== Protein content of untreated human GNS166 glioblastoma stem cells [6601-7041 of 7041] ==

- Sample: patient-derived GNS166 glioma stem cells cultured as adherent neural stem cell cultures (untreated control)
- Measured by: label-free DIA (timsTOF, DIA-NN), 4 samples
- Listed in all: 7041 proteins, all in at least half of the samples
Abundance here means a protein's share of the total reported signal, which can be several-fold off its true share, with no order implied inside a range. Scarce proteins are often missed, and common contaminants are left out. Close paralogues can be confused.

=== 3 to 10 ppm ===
- A4GALT
- ABCA7
- ABHD13
- ABHD2
- ACAD10
- ACAP3
- ACTMAP
- ADCY3
- ADGRL3
- ADGRV1
- AGO3
- AHCYL2
- AHR
- ALKBH7
- AMOT
- AMY1A
- ANGEL1
- ANTXR1
- AP3B2
- APBA1
- APEX2
- APOE
- ARG2
- ARHGAP9
- ARL10
- ARL13B
- ARL4A
- ARPP19
- ASAP3
- ATAD5
- ATF2
- ATF6
- ATG4C
- AUH
- AUTS2
- B3GALNT1
- BAG4
- BCL9L
- BCOR
- BCORL1
- BECN1
- BIRC5
- BLOC1S3
- BORCS6
- BTBD8
- BTN3A3
- C19orf25
- C1orf43
- C2CD2L
- C2orf49
- CA12
- CA3
- CAMK4
- CASP4
- CASZ1
- CBX2
- CCDC28A
- CD274
- CDAN1
- CDCA3
- CDH6
- CDS1
- CELSR2
- CEMIP
- CETN3
- CFAP36
- CFAP410
- CHST12
- CHURC1
- CLCN2
- CLDN10
- CMC1
- COA7
- COMMD7
- COP1
- COX17
- CPEB4
- CPM
- CRYAB
- CST3
- CXCR4
- DCAF10
- DCAF6
- DENND3
- DENND4A
- DENND5B
- DGKQ
- DHX32
- DIRAS2
- DMXL2
- DNAJB5
- DNAL1
- DONSON
- DPY19L4
- DSEL
- DSP
- DUSP10
- DUSP11
- DUSP14
- DYNC2I1
- EFHD1
- EFNB1
- EIF1AD
- EIF2AK3
- EIF5A2
- ELF1
- ENTPD2
- EPHA3
- EPHA4
- EPPK1
- ETV6
- EYA3
- F2R
- FAM219A
- FAM76A
- FARP2
- FBH1
- FBN2
- FBXL8
- FHDC1
- FHIP1A
- FHOD3
- FIG4
- FIRRM
- FKBP7
- FLVCR1
- FLYWCH1
- FMNL3
- FOSL2
- GAB1
- GAP43
- GDPGP1
- GEM
- GET1
- GID4
- GNG4
- GON4L
- GORAB
- GPBP1
- GPC1
- GPR155
- GPRC5A
- GPRIN1
- GRPEL2
- GTF2A2
- HACE1
- HAUS1
- HLA-E
- HMBOX1
- HSPBAP1
- HYKK
- IAH1
- IBTK
- IFT140
- IFT88
- IL18
- IL6ST
- ING1
- INPP4B
- INPP5A
- INPP5B
- IREB2
- ISG20L2
- ITGB3BP
- ITM2C
- JAM3
- JRKL
- KAT6A
- KCTD7
- KDELR3
- KDM4C
- KIAA0513
- KIF18A
- KLF5
- KLHDC3
- KLHL15
- LAGE3
- LCP1
- LDB1
- LIAS
- LIMK2
- LIN9
- LLGL2
- LMBRD2
- LOXL2
- LPL
- LRP1
- LRRC14
- LYSMD3
- MACROD1
- MAGEH1
- MAP4K2
- MAP4K3
- MAP7
- MAP9
- MAPK8IP3
- MAPT
- MARK1
- MB21D2
- MCM8
- MED31
- MED9
- MEF2C
- MEGF9
- MFSD14B
- MFSD6
- MFSD8
- MITD1
- MLF1
- MLLT10
- MLLT11
- MLLT3
- MRNIP
- MRPL32
- MRPS10
- MSANTD2
- MTF1
- MTIF3
- MUL1
- MUTYH
- MYO1D
- MYO9A
- NANP
- NARF
- NBEAL2
- NCOA3
- NEO1
- NFATC3
- NHLRC3
- NKTR
- NOL4L
- NRGN
- NSMAF
- NUDT15
- NUDT6
- OAS1
- ODF2
- OFD1
- OIP5
- OSCP1
- OTULINL
- P3H2
- PAAT
- PBX3
- PCDH19
- PCDH9
- PCNX3
- PDE5A
- PDLIM3
- PDP2
- PGAP1
- PHF12
- PIGA
- PIGQ
- PKN3
- PLAT
- PLAUR
- PLCL2
- PLD2
- PLEKHF1
- PLEKHM1
- PLPP1
- PMF1
- POLE2
- POLK
- POLR2D
- POLR2I
- POMP
- PPP1R11
- PPP1R3G
- PPP2R3B
- PRMT7
- PRPF40B
- PTGR2
- PTPDC1
- PUSL1
- R3HCC1L
- RAB39B
- RAB3A
- RADX
- RAI1
- RBKS
- RBM45
- RBM47
- RBPMS
- RECQL4
- RFX1
- RFXAP
- RGS10
- RHOJ
- RIC8B
- RIT1
- RMI1
- RNASEH1
- RND3
- RNF149
- RNF168
- RSRC1
- SALL2
- SCYL3
- SENP6
- SGF29
- SH3BGRL2
- SH3GL2
- SHFL
- SHPRH
- SIK3
- SINHCAF
- SLC25A32
- SLC39A6
- SLC41A3
- SLC7A6
- SLC8A1
- SLFN5
- SNPH
- SNUPN
- SNX16
- SORL1
- SOS2
- SOX13
- SS18
- STAMBPL1
- STK33
- STON1
- SUMF1
- SYTL2
- SZRD1
- TAB2
- TAB3
- TATDN2
- TBC1D1
- TBC1D22B
- TBCCD1
- TFPT
- TGFBI
- THEMIS2
- TIGD2
- TLE1
- TM7SF3
- TMCC3
- TMEM115
- TMEM126B
- TMEM179B
- TMEM39B
- TMEM50B
- TMEM63A
- TMEM87B
- TNFAIP3
- TOR4A
- TP73
- TRIM44
- TRNAU1AP
- TSPAN13
- TSPAN15
- TTYH3
- TUBGCP5
- UBE2W
- UBN1
- USP12
- USP53
- USP6NL
- VPS37C
- WASH3P/WASH2P
- YAE1
- YAF2
- YPEL5
- ZBTB11
- ZBTB38
- ZCRB1
- ZEB1
- ZFYVE27
- ZNF106
- ZNF184
- ZNF185
- ZNF277
- ZNF281
- ZNF324
- ZNF483
- ZNF516
- ZNF655
- ZNF724
- ZNG1F/ZNG1C/ZNG1E
- ZSCAN18

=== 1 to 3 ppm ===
- ABCG2
- AFAP1L2
- ARHGAP45
- ARMC9
- ATF7
- ATP11A
- BOLA2
- CALCRL
- CCDC82
- CEP120
- CRABP2
- DNASE1L1
- DPCD
- DYNC2LI1
- FAM117B
- FAM210B
- FANCL
- FBRS
- FBXO2
- GABPB1
- GINM1
- HOMER1
- JARID2
- KDM5B
- KIT
- LDHAL6B
- LMBRD1
- MTCL3
- NFIL3
- NUDT12
- OSER1
- PGBD5
- PIGM
- PPP1R3F
- PXMP2
- RTKN
- SAV1
- SEPTIN3
- SH2D5
- SIX5
- SNX29
- SP4
- SYBU
- TBC1D16
- TMEM120B
- TMEM175
- TMOD1
- TTC3
- UMAD1
- UVSSA
- ZG16B
- ZNF608
- ZNF740
- ZNF770
- ZNF845

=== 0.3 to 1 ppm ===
- KCTD17

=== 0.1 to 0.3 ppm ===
- MANBAL
- TERF1